Phosducin-like protein 1 (PLP1) in Saccharomyces cerevisiae [Q04004]

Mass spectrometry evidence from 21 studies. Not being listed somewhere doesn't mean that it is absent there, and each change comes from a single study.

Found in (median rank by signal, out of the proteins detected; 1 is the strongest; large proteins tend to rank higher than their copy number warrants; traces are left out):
cultured cells	rank 2300 of 3900 (15 studies, middle half 2000 to 2700)

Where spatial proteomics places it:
cytosol	yeast cells

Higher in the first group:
Zeocin vs untreated, in wild-type cells [chromatin fraction of alpha-factor G1-arrested Saccharomyces cerevisiae cells]: 1.5x (n=3)
42 °C for 60 min vs 25 °C, Hsf1-depleted Msn2/4-deleted cells [Saccharomyces cerevisiae cells]: quantified only in Mutant pellet 42C (n=3)

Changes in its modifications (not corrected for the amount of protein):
S222 phosphorylation (Q04004): starvation vs exponential growth [Saccharomyces cerevisiae BY4741 cells]: 2.8x lower (n=2)
S224 phosphorylation (Q04004): starvation vs exponential growth [Saccharomyces cerevisiae BY4741 cells]: 1.8x higher (n=2)
S224 and/or S226 phosphorylation (Q04004): 8 days of starvation vs exponential growth, both untreated [Saccharomyces cerevisiae cells grown in SD medium]: 4.3x higher (n=3)
S224 and/or S226 phosphorylation (Q04004): heat shock vs exponential growth, both untreated [Saccharomyces cerevisiae cells grown in SD medium]: 2.3x higher (n=3)
S224 and/or S226 phosphorylation (Q04004): nitrogen starvation vs exponential growth, wild type [Saccharomyces cerevisiae wild-type cells grown in synthetic dextrose complete medium]: 1.6x lower (n=6)
S226 phosphorylation (Q04004): starvation vs exponential growth [Saccharomyces cerevisiae BY4741 cells]: 1.8x higher (n=2)